**Homo sapiens DYRK1A (Dual specificity tyrosine-phosphorylation-regulated kinase 1A) (entries 1 to 183 of 367)**

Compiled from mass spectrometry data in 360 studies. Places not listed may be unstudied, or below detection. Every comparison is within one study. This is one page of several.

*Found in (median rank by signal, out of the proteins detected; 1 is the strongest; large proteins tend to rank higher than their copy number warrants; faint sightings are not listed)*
- iPSC-derived midbrain progenitor cells: no. 860 of 6700 (1 study)
- gingival fibroblasts (Homo sapiens with Human alphaherpesvirus 1): no. 960 of 5200 (1 study)
- T-ALL cells: no. 1400 of 7500 (1 study)
- D283 Med cells: no. 1800 of 9600 (1 study)
- iPSC-derived dopaminergic neurons: no. 1700 of 8800 (1 study)
- cardiac organoids: no. 1500 of 6600 (1 study)
- brain organoids (Homo sapiens with Oropouche virus): no. 1400 of 5200 (1 study)
- MEL202 R625G-DEG cells: no. 2000 of 7900 (1 study)
- SET-2 cells: no. 1900 of 5900 (1 study)
- Hs 578T cells: no. 1900 of 5500 (1 study)
- blood neutrophils: no. 1600 of 3900 (2 studies, 780 to 2400)
- vertebra bone marrow: no. 1900 of 5400 (1 study)
- HEK293 Flp-In cells: no. 2500 of 8400 (1 study)
- CD4+CCR6+ T cells: no. 1900 of 5000 (1 study)
- DAOY cells: no. 2300 of 7000 (1 study)
- NALM-6 cells: no. 2700 of 8100 (1 study)
- embryonic stem cells: no. 2800 of 9000 (3 studies, 2700 to 3000)
- pelvis bone marrow: no. 2300 of 5500 (1 study)
- LNCaP AI cells: no. 2500 of 6700 (1 study)
- blood platelets: no. 1900 of 3700 (2 studies, 1700 to 2000)
- neutrophils: no. 1700 of 2900 (1 study)
- OCI-Ly1 cells: no. 2800 of 7900 (1 study)
- UT-7 cells: no. 2400 of 5900 (1 study)
- skeletal muscle: no. 2300 of 4900 (2 studies, 2200 to 2400)
- mammary xenograft tumor (Homo sapiens with Mus musculus): no. 2900 of 8100 (1 study)
- memory T cells: no. 2500 of 5500 (1 study)
- Jurkat cells: no. 2800 of 6800 (11 studies, middle half 2500 to 3100)
- cervical squamous cell carcinoma cells: no. 2700 of 6300 (1 study)
- peripheral blood mononuclear cells: no. 2600 of 6100 (2 studies, 2600 to 2700)
- induced neurons: no. 3000 of 7600 (3 studies, 1200 to 3900)
- liver: no. 2800 of 7000 (2 studies, 1200 to 4500)
- prefrontal cortex: no. 3200 of 8500 (1 study)
- iPSC-derived retinal pigment epithelium: no. 3000 of 7600 (1 study)
- bronchoalveolar lavage fluid: no. 2300 of 4600 (1 study)
- U251 cells: no. 2800 of 6600 (2 studies, 2000 to 3600)
- platelets: no. 2100 of 3500 (3 studies, 2000 to 2200)
- VCaP cells: no. 3000 of 7100 (1 study)
- osteosarcoma cells: no. 3000 of 7100 (1 study)
- naive T cells: no. 2600 of 5400 (1 study)
- cerebral organoids: no. 3000 of 6800 (4 studies, 2800 to 4200)
- MCF7 and T47D cells: no. 3100 of 7400 (1 study)
- HEL92.1.7 cells: no. 2800 of 5800 (1 study)
- iPSC-derived cardiomyocytes: no. 3400 of 8500 (2 studies, 2400 to 4300)
- kidney tubular epithelial cells: no. 3500 of 9200 (1 study)
- cancer cell lines: no. 3100 of 7300 (1 study)
- SK-OV-3 cells: no. 2000 of 2900 (1 study)
- CA1 region of hippocampus: no. 2700 of 5300 (1 study)
- U1 cells (Homo sapiens with Human immunodeficiency virus 1): no. 3000 of 6400 (1 study)
- craniopharyngioma: no. 2700 of 5300 (1 study)
- CD34+ hematopoietic stem/progenitor cells: no. 3100 of 7000 (1 study)
- ME-1 cells: no. 2900 of 5800 (1 study)
- cortical organoids: no. 2800 of 5400 (2 studies, 2300 to 3300)
- Ishikawa cells: no. 3100 of 6800 (1 study)
- trophectoderm-like cells: no. 3500 of 8600 (1 study)
- MD55A3 cells: no. 3300 of 7700 (1 study)
- PNT1A cells: no. 2800 of 5300 (1 study)
- iPSC-derived neuronal cells: no. 3300 of 7600 (1 study)
- osteoblasts: no. 3200 of 7100 (1 study)
- giant cell tumor of bone cells: no. 3200 of 7000 (1 study)
- NCI-H1568 cells: no. 3300 of 7200 (1 study)
- MM6 cells: no. 3000 of 5900 (1 study)
- MAST109 cells: no. 3600 of 8700 (1 study)
- NCI-H660 cells: no. 3800 of 9500 (1 study)
- AMO-1 cells: no. 2800 of 5300 (1 study)
- MM.1S cells: no. 3200 of 6800 (5 studies, 2500 to 3900)
- KG-1a cells: no. 3000 of 6000 (1 study)
- SaOS-2 cells: no. 3300 of 7000 (1 study)
- dermal microvascular endothelial cells: no. 3200 of 6500 (1 study)
- skull bone marrow: no. 2600 of 4300 (1 study)
- HAP1 cells: no. 3400 of 7200 (7 studies, 2300 to 5200)
- A2780 cells: no. 3500 of 7600 (2 studies, 3100 to 3800)
- perirhinal cortex: no. 2800 of 4900 (1 study)
- Mono-Mac-6 cells: no. 3100 of 6000 (1 study)
- bone marrow mesenchymal stem cells: no. 3400 of 7100 (1 study)
- iPSC-derived cortical neurons: no. 3000 of 5500 (2 studies, 2600 to 3300)
- pluripotent stem cell-derived neurons: no. 2600 of 4100 (1 study)
- KCNR cells: no. 3800 of 8700 (1 study)
- iPSC-derived astrocytes (Homo sapiens with JC polyomavirus): no. 3500 of 7600 (1 study)
- 22Rv1 cells: no. 3200 of 6300 (2 studies, 2900 to 3500)
- telencephalic organoids: no. 3100 of 5900 (1 study)
- fibroblasts (Homo sapiens with Murine respirovirus): no. 3500 of 7300 (1 study)
- T47D cells: no. 2900 of 5200 (2 studies, 2200 to 3600)
- medulloblastoma: no. 3700 of 8200 (1 study)
- mesenchymal stem cells: no. 3600 of 7500 (1 study)
- mesangial cells: no. 3400 of 6800 (1 study)
- Merkel cell carcinoma xenograft tumor (Homo sapiens with Mus musculus): no. 4300 of 11000 (1 study)
- medulloblastoma tumor: no. 3800 of 8300 (1 study)
- hippocampus: no. 2900 of 5000 (2 studies, 2700 to 3200)
- glioma stem cells: no. 3800 of 8500 (2 studies, 3700 to 3900)
- U-937 cells: no. 3300 of 6400 (3 studies, 3000 to 3700)
- SK-MEL-28 cells: no. 4300 of 11000 (1 study)
- myotubes: no. 2900 of 4800 (1 study)
- MDA-MB-468 cells: no. 3400 of 6700 (3 studies, 2800 to 3700)
- Burkitt lymphoma tumor: no. 2900 of 4900 (1 study)
- pelvis: no. 3100 of 5400 (1 study)
- fibroblasts (Homo sapiens with human cytomegalovirus): no. 3400 of 6600 (1 study)
- SUM159PT cells: no. 3300 of 6000 (2 studies, 2700 to 3800)
- anterior lens capsule: no. 3100 of 5500 (1 study)
- neural progenitor cells: no. 3700 of 7500 (2 studies, 2600 to 4700)
- K562 cells: no. 3500 of 6900 (17 studies, middle half 3000 to 3700)
- mobilized peripheral blood CD34+ cells: no. 3900 of 8300 (1 study)
- heart: no. 2800 of 4400 (1 study)
- Kasumi-1 cells: no. 3300 of 5900 (1 study)
- LS180 cells: no. 4500 of 11000 (1 study)
- ARPE-19 cells: no. 3900 of 8300 (1 study)
- MOLT-4 cells: no. 3400 of 6100 (1 study)
- leukemic stem/progenitor cells: no. 3800 of 7800 (1 study)
- white matter: no. 3600 of 6900 (1 study)
- iPSC-derived microglia: no. 3600 of 6700 (2 studies, 2800 to 4400)
- Hep3B2.1-7 cells: no. 3600 of 6600 (1 study)
- BT-549 cells: no. 3400 of 6100 (2 studies, 2300 to 4600)
- HL-60 cells: no. 3300 of 5500 (4 studies, 2200 to 3600)
- LM2 cells: no. 3800 of 7400 (1 study)
- lentoid bodies: no. 4100 of 8700 (1 study)
- Flp-In T-REx 293 cells: no. 4000 of 8300 (1 study)
- right atrium: no. 3200 of 5300 (1 study)
- stem cell-derived cerebral organoids: no. 3300 of 5600 (1 study)
- IMR-90 cells: no. 3800 of 7500 (1 study)
- A549 cells (Homo sapiens with Influenza A virus): no. 4200 of 8800 (2 studies, 3800 to 4600)
- HK-2 cells (Homo sapiens with Severe acute respiratory syndrome coronavirus 2): no. 3000 of 4300 (1 study)
- KG-1 cells: no. 3500 of 6000 (1 study)
- induced pluripotent stem cells: no. 4000 of 7800 (11 studies, middle half 3500 to 4700)
- Mast97 cells: no. 4200 of 8700 (1 study)
- COR-L24 cells: no. 4200 of 8500 (1 study)
- KM12L4a cells: no. 3400 of 5600 (1 study)
- differentiated neural progenitor cells: no. 3500 of 5900 (1 study)
- HFFF-TERT fibroblasts (Homo sapiens with human cytomegalovirus): no. 3900 of 7300 (1 study)
- HMy2.C1R cells: no. 4000 of 7700 (1 study)
- SH-SY5Y cells: no. 4100 of 8000 (10 studies, middle half 3400 to 4700)
- Flp-In 293 cells: no. 4000 of 7700 (1 study)
- SK-N-BE(2) cells (Homo sapiens with Human alphaherpesvirus 3): no. 3400 of 5600 (1 study)
- sperm: no. 3800 of 6800 (2 studies, 3100 to 4400)
- left atrium: no. 3300 of 5300 (1 study)
- BT-474 cells: no. 3400 of 5600 (3 studies, 2100 to 5700)
- MCF-7 cells: no. 4100 of 7800 (9 studies, middle half 3300 to 4600)
- 1321N1 cells: no. 4800 of 11000 (1 study)
- NT2-D1 cells: no. 3300 of 5000 (1 study)
- OVCAR-8 cells: no. 3600 of 6000 (1 study)
- HFFF-TERT fibroblasts (Homo sapiens with Human betaherpesvirus 5): no. 3900 of 7000 (2 studies, 2400 to 5300)
- breast tumor: no. 3800 of 6700 (1 study)
- embryoid bodies: no. 4000 of 7200 (1 study)
- KBM-7 cells: no. 4100 of 7500 (1 study)
- H441 cells: no. 4100 of 7600 (1 study)
- Calu-3 cells (Homo sapiens with Severe acute respiratory syndrome coronavirus 2): no. 4000 of 7400 (1 study)
- HEK293 cells: no. 4000 of 7500 (19 studies, middle half 3200 to 4300)
- DU145 cells: no. 3600 of 6000 (1 study)
- iPSC-derived neural cells: no. 4300 of 8300 (1 study)
- fibroblasts: no. 4100 of 7500 (2 studies, 3400 to 4800)
- iPSC-derived cardiac cells: no. 3900 of 6800 (1 study)
- HEK293T cells (Homo sapiens with Severe acute respiratory syndrome coronavirus 2): no. 3400 of 5200 (1 study)
- soleus muscle: no. 3600 of 5800 (1 study)
- THP-1 macrophages: no. 4000 of 7100 (1 study)
- A375 cells: no. 3900 of 6800 (5 studies, 3000 to 5200)
- AML cells: no. 3700 of 6000 (3 studies, 3500 to 3900)
- HaCaT cells (Homo sapiens with Human alphaherpesvirus 1): no. 3900 of 6600 (1 study)
- synovial membrane: no. 4000 of 7000 (1 study)
- THP-1 macrophages (Homo sapiens with Vaccinia virus): no. 4000 of 7200 (1 study)
- head and neck squamous cell carcinoma tumor: no. 4600 of 9200 (1 study)
- HUVEC: no. 4400 of 8500 (1 study)
- LP-1 cells: no. 4300 of 8100 (1 study)
- brain endothelial cells: no. 4400 of 8500 (1 study)
- PC-3 cells: no. 4400 of 8300 (2 studies, 3900 to 4900)
- MIA PaCa-2 cells: no. 4200 of 7800 (2 studies, 2800 to 5700)
- THP-1 cells: no. 3900 of 6400 (3 studies, 3100 to 3900)
- OPM-2 cells: no. 4400 of 8100 (1 study)
- iPSC-derived myoblasts: no. 3700 of 5700 (1 study)
- MV4-11 cells: no. 4100 of 7000 (4 studies, 3800 to 5700)
- TIG-3 cells: no. 4000 of 6700 (1 study)
- RS4;11 cells: no. 3700 of 5800 (1 study)
- HEK293T cells: no. 4200 of 7500 (14 studies, middle half 3300 to 4800)
- SK-BR-3 cells: no. 3600 of 5600 (1 study)
- neural stem cells: no. 4500 of 8400 (2 studies, 4400 to 4600)
- MDA-MB-231 cells: no. 4000 of 6500 (6 studies, 2400 to 5700)
- A431 cells: no. 4400 of 8000 (2 studies, 3800 to 4900)
- LGG275 astrocytoma cells: no. 3600 of 5300 (1 study)
- HEL cells: no. 3600 of 5500 (1 study)
- ovarian tumor: no. 4400 of 8100 (2 studies, 4100 to 4800)
- midbrain organoids: no. 3900 of 6300 (1 study)
- Ewing sarcoma cells: no. 4200 of 7300 (1 study)
- SNU-423 cells: no. 4000 of 6600 (1 study)
- TT cells: no. 4400 of 8100 (1 study)
- kidney: no. 3900 of 6400 (1 study)
- NCI-H292 cells: no. 3800 of 6000 (1 study)